Arabidopsis thaliana LYK4, LysM domain receptor-like kinase 4

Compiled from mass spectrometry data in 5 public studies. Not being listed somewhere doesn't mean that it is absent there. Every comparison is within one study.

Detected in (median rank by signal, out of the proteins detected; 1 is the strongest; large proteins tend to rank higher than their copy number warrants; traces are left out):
- root [no. 3000 of 7600 (3 studies, 2800 to 3000)]
- shoot [no. 3300 of 6100 (2 studies, 2800 to 3700)]

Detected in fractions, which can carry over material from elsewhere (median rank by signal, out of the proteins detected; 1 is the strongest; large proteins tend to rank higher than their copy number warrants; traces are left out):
- root, plasma membrane [no. 1400 of 4800 (1 study)]

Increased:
- snap33-1 mutant vs wild type [12-day-old Arabidopsis thaliana seedlings]: 4.4× (n=3)